# Rac1, Ras-related C3 botulinum toxin substrate 1, Rattus norvegicus [Q6RUV5]

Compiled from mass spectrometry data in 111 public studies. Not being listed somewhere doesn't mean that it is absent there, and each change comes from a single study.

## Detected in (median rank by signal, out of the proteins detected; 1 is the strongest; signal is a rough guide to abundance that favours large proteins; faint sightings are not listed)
• lung | #76 of 5100 (3 studies, 58 to 300)
• blood | #51 of 1400 (1 study)
• medial prefrontal cortex | #93 of 4500 (1 study)
• spleen | #76 of 2600 (1 study)
• cerebral cortex | #96 of 3900 (1 study)
• nucleus accumbens | #120 of 5900 (2 studies, 72 to 170)
• medial amygdala | #140 of 4500 (1 study)
• spinal cord | #160 of 5500 (4 studies, 49 to 240)
• cultured neuronal cells | #180 of 6300 (1 study)
• brain | #140 of 3000 (8 studies, middle half 96 to 200)
• glomerulus | #210 of 6200 (1 study)
• INS-1 cells | #200 of 5000 (1 study)
• trigeminal ganglion | #220 of 4800 (1 study)
• NR8383 cells | #190 of 3700 (2 studies, 96 to 290)
• hippocampus | #200 of 4000 (11 studies, middle half 120 to 360)
• neocortex | #180 of 3300 (1 study)
• PC12 cells | #210 of 3600 (3 studies, 180 to 380)
• Sertoli cells | #250 of 4400 (1 study)
• bone marrow mesenchymal stromal cells | #330 of 7300 (1 study)
• cortical neurons | #240 of 3300 (2 studies, 220 to 260)
• submandibular gland | #310 of 4700 (1 study)
• frontal cortex | #360 of 5800 (2 studies, 110 to 620)
• biotube graft | #210 of 1600 (1 study)
• kidney tubules | #430 of 5900 (1 study)
• kidney | #380 of 4000 (6 studies, 250 to 1000)
• urine | #290 of 1900 (1 study)
• INS-1E cells | #340 of 2500 (1 study)
• NR8383 macrophages | #260 of 1300 (1 study)
• muscle | #270 of 1400 (1 study)
• spinal dorsal horn | #300 of 1700 (1 study)
• atrial cardiomyocytes | #490 of 4400 (1 study)
• testis | #430 of 3000 (4 studies, 380 to 1000)
• colon | #340 of 1800 (1 study)
• ependymal cells | #270 of 1100 (1 study)
• oligodendrocyte precursor cells | #480 of 3400 (1 study)
• astrocytes | #400 of 2200 (2 studies, 360 to 430)
• lateral septum | #560 of 3800 (1 study)
• primitive heart tube | #810 of 7100 (1 study)
• heart primordium | #820 of 7200 (1 study)
• skeletal muscle | #500 of 2600 (2 studies, 290 to 720)
• left ventricle | #750 of 5400 (1 study)
• cardiomyocytes | #630 of 3500 (4 studies, 220 to 1200)
• right ventricle | #800 of 5300 (1 study)
• thymus | #700 of 3800 (1 study)
• retina | #300 of 690 (1 study)
• heart left ventricle | #710 of 3300 (4 studies, 480 to 970)
• liver microtissues | #370 of 880 (1 study)
• heart | #580 of 2100 (11 studies, middle half 480 to 1100)
• cardiac fibroblasts | #670 of 2800 (1 study)
• cochlea | #600 of 2000 (1 study)
• C6 cells | #440 of 1100 (2 studies, 400 to 480)
• cardiomyocyte-neuron co-culture | #710 of 2500 (1 study)
• liver | #820 of 3300 (11 studies, middle half 550 to 1100)
• heart ventricle | #680 of 2100 (1 study)
• INS-1 832/13 cells | #850 of 3200 (1 study)
• left atrium | #1200 of 5600 (1 study)
• right atrium | #1200 of 5700 (1 study)
• RCS cells | #920 of 3400 (1 study)
• ovary | #790 of 2400 (1 study)
• neurointermediate lobe of pituitary | #1400 of 7400 (2 studies, 510 to 2400)
• spermatocytes | #1200 of 4300 (1 study)
• plantaris muscle | #640 of 1100 (1 study)
• primary hepatocytes | #940 of 2200 (1 study)
• spermatids | #1500 of 4200 (1 study)
• cerebellar white matter | #1800 of 4900 (1 study)
• cerebellum molecular layer | #1900 of 5100 (1 study)
• visual cortex | #1200 of 1900 (1 study)

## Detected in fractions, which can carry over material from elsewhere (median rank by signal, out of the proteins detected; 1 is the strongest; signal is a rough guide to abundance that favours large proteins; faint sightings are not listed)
• brain, synaptic vesicles | #52 of 2300 (2 studies, 25 to 79)
• L6 myoblasts, membranes | #140 of 6200 (1 study)
• cultured neuronal cells, culture medium | #100 of 2900 (1 study)
• BxPC-3 cells, extracellular vesicles (Homo sapiens with Rattus norvegicus) | #76 of 960 (1 study)
• striatum, membranes | #150 of 2400 (1 study)
• PC12 cells, culture medium | #160 of 1600 (2 studies, 140 to 170)
• hippocampus, synaptoneurosomes | #300 of 3800 (1 study)
• frontal cortex, synaptosomes | #430 of 6700 (1 study)
• hippocampus, synaptosomes | #250 of 2100 (1 study)
• prefrontal cortex, synaptosol | #180 of 850 (1 study)
• prefrontal cortex, non-synaptic mitochondria | #240 of 960 (1 study)
• NR8383 cells, culture medium | #220 of 780 (1 study)
• prefrontal cortex, cytosol | #290 of 1200 (2 studies)
• cultured neurons, membranes | #610 of 2300 (1 study)
• liver, microsomes | #1600 of 5400 (1 study)

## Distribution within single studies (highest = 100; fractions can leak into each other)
• brain 100, lung 66, spleen 64, kidney 31, down to testis 14
• lung 100, kidney 51, skeletal muscle 39, testis 25
• brain 100, kidney 38, testis 22, liver 21

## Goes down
• 7-day myotubes vs undifferentiated myoblasts [membrane-enriched fraction of rat L6 myoblast cell line differentiated into myotubes]: 1.7-fold (n=3)

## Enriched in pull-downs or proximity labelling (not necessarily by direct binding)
• AKAP2 immunoprecipitation vs control IgG [anti-AKAP2 immunoprecipitations from primary rat cardiac fibroblasts]: 2.1-fold (n=3)

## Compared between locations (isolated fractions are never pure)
• synaptic vesicle fraction vs synaptosome fraction [Rattus norvegicus brain]: 2.6-fold higher (n=3)
• brain vs liver [Rattus norvegicus]: 4.9-fold higher (n=3)
• kidney vs liver [Rattus norvegicus]: 1.7-fold higher (n=3)
• tubules vs glomeruli, after ex vivo perifusion [Rattus norvegicus]: 1.8-fold lower (n=3)
• left atrium vs left ventricle [heart tissue of rats]: 1.8-fold lower (n=3)
• liver vs brain [Rattus norvegicus]: 5.3-fold lower (n=8, technical repeats)
• lung vs kidney [Rattus norvegicus]: 1.8-fold higher (n=4)
• skeletal muscle vs liver, both fresh frozen [Rattus norvegicus]: 1.7-fold higher (n=4)
• right atrium vs right ventricle [heart tissue of rats]: 2-fold lower (n=3)
• testis vs kidney [Rattus norvegicus]: 1.9-fold lower (n=4)